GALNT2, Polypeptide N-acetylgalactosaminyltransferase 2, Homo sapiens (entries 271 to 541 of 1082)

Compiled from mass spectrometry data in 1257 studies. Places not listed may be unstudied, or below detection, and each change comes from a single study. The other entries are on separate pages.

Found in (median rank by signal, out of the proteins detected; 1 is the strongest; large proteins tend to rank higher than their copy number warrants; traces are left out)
lung endothelial cells | #1600 of 8500 (1 study)
keratinocytes | #1100 of 4100 (6 studies, 410 to 1900)
fibroblasts (Homo sapiens with human cytomegalovirus) | #1400 of 6600 (1 study)
H226 cells | #970 of 3100 (1 study)
aortic endothelial cells | #1400 of 6100 (2 studies, 1300 to 1400)
dermal fibroblasts | #1300 of 5300 (10 studies, middle half 970 to 1700)
KG-1a cells | #1400 of 6000 (1 study)
THP-1 macrophages | #1300 of 5200 (8 studies, middle half 940 to 1900)
CaOV3 cells | #1200 of 5000 (1 study)
midbrain organoids | #1400 of 6300 (1 study)
diffuse intrinsic pontine glioma cells | #1000 of 3300 (1 study)
A549-ACE2 cells (Homo sapiens with Severe acute respiratory syndrome-related coronavirus) | #1300 of 5700 (1 study)
cardiac endothelial cells | #1600 of 8400 (1 study)
astrocytes | #1100 of 4000 (3 studies, 480 to 1200)
Kasumi-1 cells | #1300 of 5200 (2 studies, 1200 to 1400)
lentoid bodies | #1700 of 8700 (1 study)
SU-DIPGXIII cells | #910 of 2600 (1 study)
intestinal epithelial cell monolayers | #1300 of 5500 (1 study)
bone marrow stromal cells | #950 of 2800 (2 studies, 900 to 1000)
synovial fibroblasts | #1400 of 6000 (1 study)
Hep3B2.1-7 cells | #1500 of 6600 (1 study)
EBC-1 cells | #1500 of 7100 (1 study)
N/TERT keratinocytes | #1200 of 4700 (1 study)
myoblasts | #930 of 2700 (2 studies, 830 to 1000)
MM.1S cells | #1400 of 5600 (8 studies, middle half 1000 to 2100)
HT-1080 cells | #1300 of 5000 (5 studies, 610 to 1500)
HFF-1 cells | #1200 of 4700 (4 studies, 1200 to 2100)
SNU-C5 cells | #1600 of 8000 (1 study)
induced pluripotent stem cells | #1500 of 7000 (20 studies, middle half 1300 to 1900)
DU145 cells | #1400 of 6200 (2 studies, 1200 to 1700)
HBEC3-KT cells | #1200 of 4600 (1 study)
glioblastoma cells | #1500 of 6400 (5 studies, 460 to 2200)
choroid plexus organoids | #1500 of 6300 (1 study)
PNT1A cells | #1300 of 5300 (1 study)
HK-2 cells | #1200 of 4600 (2 studies, 1200 to 1300)
bronchial epithelial cells (Homo sapiens with Severe acute respiratory syndrome coronavirus 2) | #1300 of 5400 (1 study)
MCF10A cells | #1400 of 5600 (9 studies, middle half 1200 to 1600)
A375R cells | #1400 of 5600 (1 study)
iPSC-derived cardiomyocytes | #1500 of 6200 (5 studies, 810 to 2300)
LNCaP cells | #1300 of 5000 (8 studies, middle half 1200 to 1800)
293T cells | #1600 of 7600 (1 study)
A549-ACE2 cells (Homo sapiens with Severe acute respiratory syndrome coronavirus 2) | #1400 of 5700 (3 studies, 400 to 1900)
HL-60 cells | #1400 of 5500 (4 studies, 500 to 2200)
H441 cells | #1600 of 7600 (3 studies, 1000 to 2100)
UT-7 cells | #1400 of 5900 (1 study)
Ewing sarcoma cells | #1600 of 7300 (1 study)
HGEK-16 gingival keratinocytes | #1000 of 3100 (1 study)
SK-MEL-239 cells | #1300 of 4700 (1 study)
OCI-AML2 cells | #1400 of 5200 (2 studies, 1200 to 1500)
293T cells (Homo sapiens with Severe acute respiratory syndrome coronavirus 2) | #1600 of 7600 (1 study)
NT2-D1 cells | #1300 of 4800 (1 study)
olfactory neuroepithelial cells | #1000 of 2900 (1 study)
endometrial stromal cells | #670 of 1300 (1 study)
Capan-2 cells | #920 of 2400 (3 studies, 760 to 980)
BxPC-3 cells | #1100 of 3300 (3 studies, 880 to 1100)
hESC-derived organoids | #1600 of 7200 (1 study)
U937 cells | #1400 of 5400 (6 studies, 990 to 3200)
Caco-2 cells (Homo sapiens with Severe acute respiratory syndrome coronavirus 2) | #1300 of 5100 (4 studies, 410 to 2600)
786-O cells | #880 of 2200 (1 study)
bronchial epithelial cells | #1300 of 4600 (2 studies)
K029A cells | #1500 of 6600 (1 study)
HMC3 cells | #1700 of 8100 (2 studies, 1300 to 2200)
kidney tubules | #1300 of 5000 (1 study)
OCI cells | #1000 of 2900 (1 study)
U251 cells | #1400 of 5400 (3 studies, 1100 to 1600)
ES-2 cells | #1300 of 4800 (1 study)
IMR-90 cells | #1700 of 7500 (1 study)
ovarian tumor | #1700 of 7300 (3 studies, 1400 to 2200)
OE33 cells | #1300 of 4600 (2 studies, 1000 to 1600)
hCMEC/D3 cells | #1400 of 5500 (2 studies, 1400 to 1500)
BJ-5ta cells | #1600 of 6400 (1 study)
alveolar type 2 epithelial cells | #990 of 2600 (1 study)
bronchial epithelial cells (Homo sapiens with Severe acute respiratory syndrome-related coronavirus) | #1400 of 5400 (1 study)
epithelium overlying fibroblastic foci | #990 of 2500 (1 study)
BT40 cells | #1300 of 4600 (1 study)
skeletal muscle myotubes | #1200 of 3400 (2 studies, 1000 to 1300)
T-REx-293 cells | #1700 of 7100 (2 studies, 1600 to 1700)
KM12SM cells | #1600 of 6700 (1 study)
pancreas | #1200 of 3600 (6 studies, 370 to 2300)
soleus muscle | #1500 of 5800 (1 study)
transplanted colon organoids | #1400 of 4700 (1 study)
pancreatic neuroendocrine neoplasm | #1700 of 7000 (1 study)
CHME3 cells | #1200 of 3800 (1 study)
MDA-MB-231 cells | #1300 of 4600 (36 studies, middle half 1000 to 1600)
KGN cells | #1300 of 4100 (3 studies, 1100 to 2100)
A549-ACE2 cells | #1500 of 5700 (3 studies, 380 to 1800)
DAOY cells | #1500 of 5900 (2 studies, 1100 to 2000)
OVCAR-8 cells | #1600 of 6000 (1 study)
PEER cells | #1200 of 3400 (1 study)
T47D cells | #1300 of 4300 (8 studies, middle half 1100 to 1600)
HMy2.C1R cells | #1800 of 7700 (1 study)
SCC61 cells | #1200 of 3300 (1 study)
CHP-212 cells | #880 of 1900 (1 study)
ovarian carcinoma | #1300 of 4400 (1 study)
HFE145 cells | #990 of 2400 (1 study)
KBM-7 cells | #1800 of 7500 (1 study)
pancreatic stellate cells | #1300 of 4200 (1 study)
brainstem organoids | #1100 of 3000 (1 study)
umbilical vein endothelial cells | #1500 of 5600 (4 studies, 970 to 1700)
blood serum | #740 of 1300 (1 study)
SKOV3-IP1 cells | #1600 of 6300 (1 study)
nasal mucosa | #1300 of 4000 (1 study)
cytotrophoblast progenitor cells | #1100 of 2900 (1 study)
KM12C cells | #1700 of 6800 (1 study)
colon goblet cells | #1700 of 6800 (1 study)
IGROV1 cells | #1500 of 5200 (1 study)
cancer cell lines | #1700 of 6900 (2 studies, 1300 to 2100)
cortical organoids | #1400 of 4900 (4 studies, 1200 to 1700)
A431 cells | #1600 of 6200 (4 studies, 1300 to 3500)
CD8+ CAR-T cells | #1700 of 6400 (1 study)
HFF cells infected with parasites (Toxoplasma gondii with Homo sapiens) | #1300 of 4000 (1 study)
PLB-985 cells | #1600 of 5900 (1 study)
K562 cells | #1600 of 6000 (22 studies, middle half 1300 to 2000)
KURAMOCHI cells | #1500 of 5100 (1 study)
honeycomb cyst airway | #1200 of 3500 (1 study)
pancreatic tumor epithelium | #1200 of 3200 (1 study)
Huh7 cells (Homo sapiens with Dengue virus) | #890 of 1800 (1 study)
exocrine pancreas | #1600 of 5800 (2 studies, 1500 to 1700)
SIG-M5 cells | #1600 of 5800 (1 study)
iPSC-derived cardiac cells | #1700 of 6800 (1 study)
nasal epithelium ALI culture (Homo sapiens with Severe acute respiratory syndrome coronavirus 2) | #1400 of 4300 (1 study)
HEL cells | #1600 of 5500 (1 study)
BT12 cells | #1000 of 2400 (1 study)
DKFZ-BT40 cells | #1600 of 5600 (1 study)
RPMI-8226 cells | #1700 of 6200 (2 studies, 1000 to 2300)
neural progenitor cells | #1700 of 6500 (4 studies, 1100 to 1900)
brain microvascular endothelial cells | #1500 of 4900 (5 studies, 1200 to 1600)
RCC4 cells | #1700 of 6300 (1 study)
endothelial cells | #1400 of 4300 (1 study)
occipital artery | #1400 of 4200 (1 study)
colorectal cancer organoids | #1700 of 6200 (3 studies, 1400 to 1700)
endothelial colony forming cells | #2000 of 8300 (1 study)
induced neurons | #1800 of 6700 (4 studies, 1200 to 2800)
iPSC-derived microglia | #1800 of 6700 (2 studies, 1000 to 2500)
nasal epithelium ALI culture | #1400 of 4300 (1 study)
AML blasts | #1600 of 5800 (2 studies, 1100 to 2200)
iPSC-derived macrophages | #1500 of 4500 (4 studies, 1100 to 3200)
BE(2)-C cells | #1600 of 5400 (2 studies, 1400 to 1800)
retinal pigment epithelium | #1800 of 7100 (1 study)
KM12 cells | #1600 of 5500 (2 studies, 890 to 2300)
pancreatic cancer cells | #1700 of 6300 (3 studies, 1100 to 1800)
SH-SY5Y cells | #1900 of 7500 (13 studies, middle half 1300 to 2500)
HSC-6 cells | #1200 of 3200 (1 study)
OPM-2 cells | #2000 of 8100 (1 study)
Ramos cells | #1600 of 5500 (4 studies, 1100 to 2000)
LS180 cells | #2300 of 11000 (1 study)
iPSC-derived myoblasts | #1700 of 5700 (1 study)
WPMY-1 cells | #1200 of 3100 (1 study)
coronary artery endothelial cells | #1200 of 3100 (3 studies, 780 to 1500)
iPSC-derived dopaminergic neurons | #2100 of 8800 (1 study)
craniopharyngioma | #1300 of 3600 (1 study)
lymphoma cell lines | #2100 of 9100 (1 study)
thoracic aorta | #1800 of 6800 (1 study)
iPS cells | #1300 of 3400 (5 studies, 660 to 1400)
cartilage chondrocytes | #1200 of 3100 (1 study)
lung microvascular endothelial cells | #1500 of 4600 (1 study)
HepAD38 cells | #1500 of 4400 (1 study)
MDA-MB-468 cells | #1800 of 6700 (3 studies, 1600 to 2000)
A549 cells (Homo sapiens with Severe acute respiratory syndrome coronavirus 2) | #1400 of 4100 (4 studies, 880 to 1800)
MKN45 cells | #1100 of 2400 (1 study)
colon organoids | #1700 of 5400 (2 studies, 1600 to 1700)
HPAF-II cells | #1400 of 3800 (2 studies, 1300 to 1500)
NUGC-4 cells | #1100 of 2300 (1 study)
tear fluid | #1100 of 2400 (5 studies, 720 to 1500)
cerebral organoids | #1800 of 6500 (6 studies, 710 to 2800)
monocyte-derived macrophages | #1600 of 5000 (8 studies, middle half 1500 to 1900)
NCI-H1975 cells | #1700 of 5500 (2 studies, 1200 to 2200)
lymphoblastoid cells | #1400 of 3600 (2 studies, 910 to 1900)
PC-3 and PC-3M cells | #1200 of 2600 (1 study)
P12-ICHIKAWA cells | #1300 of 3300 (1 study)
patient-derived glioblastoma cells | #1500 of 4100 (1 study)
iPSC-derived cardiomyocyte differentiation culture | #1500 of 4400 (1 study)
T24 cells | #1800 of 5700 (3 studies, 1200 to 1900)
Huh1 cells | #1800 of 5900 (2 studies, 1400 to 2100)
macrophages | #1400 of 3600 (2 studies, 940 to 1800)
dermal lymphatic endothelial cells | #1600 of 4600 (1 study)
Patu-T cells | #1200 of 2800 (1 study)
BT-474 cells | #1700 of 5600 (3 studies, 1100 to 1900)
MIA PaCa-2 cells | #1800 of 6100 (8 studies, middle half 1600 to 2200)
intestinal organoid monolayers (Homo sapiens with microbial community) | #1900 of 6300 (1 study)
Flp-In 293 cells | #2000 of 7700 (1 study)
prostate tumor xenograft | #910 of 1500 (1 study)
22Rv1 cells | #1800 of 5600 (6 studies, 400 to 2700)
iPSC-derived cortical neurons | #1700 of 5500 (2 studies, 1700 to 1800)
SK-N-BE(2)-C cells | #1600 of 4700 (1 study)
143B cells | #1600 of 4500 (1 study)
SW1463 cells | #2200 of 8600 (1 study)
KARPAS-45 cells | #1400 of 3400 (1 study)
MO3.13 cells | #1200 of 2400 (2 studies, 1100 to 1200)
ReN-derived astrocytes | #1200 of 2300 (1 study)
testis | #1800 of 5700 (1 study)
HEK293 cells | #1900 of 6100 (43 studies, middle half 1400 to 2500)
peripheral blood AML blasts | #1800 of 5500 (1 study)
liver microtissues | #870 of 1300 (1 study)
kidney organoids | #1600 of 4200 (1 study)
Caki-1 cells | #1300 of 2800 (2 studies, 1100 to 1400)
HPAC cells | #1200 of 2400 (3 studies, 940 to 1200)
glioblastoma stem cells | #1300 of 2900 (2 studies, 1200 to 1500)
MEL202 R625G-DEG cells | #2100 of 7900 (1 study)
organotypic epidermis | #2000 of 6700 (1 study)
intracellular in epithelial cells (Pseudomonas aeruginosa with Homo sapiens) | #1600 of 4200 (1 study)
carotid atherosclerotic plaque | #1600 of 4400 (1 study)
H1944 cells | #1300 of 2700 (1 study)
skin fibroblasts | #1600 of 4100 (9 studies, middle half 1400 to 2200)
ME-1 cells | #1900 of 5800 (1 study)
H292 cells | #1000 of 1700 (1 study)
oocytes | #1100 of 1900 (1 study)
LM2 cells | #2100 of 7400 (1 study)
differentiated neurons | #1400 of 3200 (1 study)
H1975 cells | #1400 of 3000 (1 study)
Huh7 cells (Homo sapiens with Zika virus) | #1100 of 1800 (1 study)
low-grade serous ovarian carcinoma cell lines | #1800 of 5500 (1 study)
AsPC-1 cells | #1800 of 5300 (2 studies, 1200 to 2400)
T cells | #1700 of 4400 (5 studies, 1200 to 3100)
AML cells | #1900 of 5800 (4 studies, 1400 to 2200)
blood platelets | #1500 of 3700 (2 studies, 1300 to 1700)
OVSAHO cells | #1800 of 5000 (1 study)
HSB-2 cells | #1400 of 3300 (1 study)
H1299 cells | #2100 of 7300 (3 studies, 1900 to 3000)
SK-MEL-2 cells | #2000 of 6600 (1 study)
HFF-1 cells (Homo sapiens with Monkeypox virus) | #1400 of 3000 (1 study)
Caco-2 cells | #1800 of 4900 (6 studies, 1300 to 4100)
PSN1 cells | #2400 of 8900 (1 study)
iPSC-derived midbrain dopaminergic neurons | #2100 of 6800 (2 studies, 1800 to 2300)
HCC1937 cells | #1600 of 4100 (1 study)
leukemic stem/progenitor cells | #2200 of 7800 (1 study)
skin | #1700 of 4700 (3 studies, 1400 to 3800)
HEK293T cells | #1900 of 5600 (38 studies, middle half 1400 to 2300)
peripheral blood mononuclear cells | #2000 of 6100 (4 studies, 1200 to 3600)
hepatocytes | #1600 of 4100 (7 studies, 920 to 2400)
HPDE cells | #1300 of 2500 (1 study)
OCI-Ly1 cells | #2300 of 7900 (1 study)
MM6 cells | #2000 of 5900 (1 study)
lung | #2000 of 5800 (5 studies, 830 to 3500)
1411H cells | #1200 of 2100 (1 study)
aortic valve | #1600 of 3800 (1 study)
iPSC-derived retinal pigment epithelium | #2200 of 7600 (1 study)
Huh7 cells (Homo sapiens with Poliovirus) | #1100 of 1800 (1 study)
embryonic stem cells | #2200 of 7100 (6 studies, 940 to 2600)
internal thoracic artery endothelial cells | #1400 of 3000 (1 study)
gingival fibroblasts (Homo sapiens with Human alphaherpesvirus 1) | #1900 of 5200 (1 study)
skin tumor | #2100 of 6500 (1 study)
PL-21 cells | #2000 of 5700 (1 study)
triple-negative breast cancer cells | #1200 of 2300 (1 study)
HT-29 cells | #2300 of 7500 (5 studies, 880 to 3800)
ventricular zone | #1300 of 2600 (1 study)
UM-UC-3 cells | #1700 of 4100 (2 studies, 1300 to 2000)
Panc 10.05 cells | #1900 of 5500 (1 study)
ACHN cells | #1500 of 3400 (1 study)
cortical plate | #1300 of 2600 (1 study)
thyroid gland | #1700 of 4100 (2 studies, 1600 to 1800)
HAP1 cells | #2200 of 7100 (10 studies, middle half 1300 to 2700)
lung tumor | #1800 of 4700 (5 studies, 950 to 2400)
DLD-1 cells | #2300 of 7800 (4 studies, 620 to 2700)
NBL-S cells | #1700 of 3900 (1 study)
HMEC-1 cells | #1500 of 3300 (1 study)
peripheral blood leukocytes | #1700 of 4100 (1 study)
Ewing sarcoma xenograft tumors (Homo sapiens with Mus musculus) | #2000 of 5600 (1 study)
breast tumor | #1800 of 4400 (6 studies, 1100 to 2200)
MUTZ-3 cells | #1700 of 4200 (1 study)
Huh7 xenograft tumor (Homo sapiens with Mus musculus) | #1800 of 4400 (1 study)
EGI-1 cells | #2100 of 5800 (1 study)
liver | #1900 of 4800 (16 studies, middle half 1200 to 2200)
Mono-Mac-6 cells | #2100 of 6000 (1 study)
NCI-H23 cells | #2100 of 6100 (2 studies, 2000 to 2200)
liver metastasis | #2300 of 7000 (1 study)
peripheral blood leukemia cells | #2000 of 5600 (3 studies, 1800 to 2100)
CHLA-266 cells | #1400 of 2700 (1 study)
SK-N-SH cells (Homo sapiens with West Nile virus) | #1500 of 3200 (1 study)
kidney cortex | #2200 of 6200 (1 study)
MCF-7 cells | #2100 of 6100 (22 studies, middle half 1700 to 2700)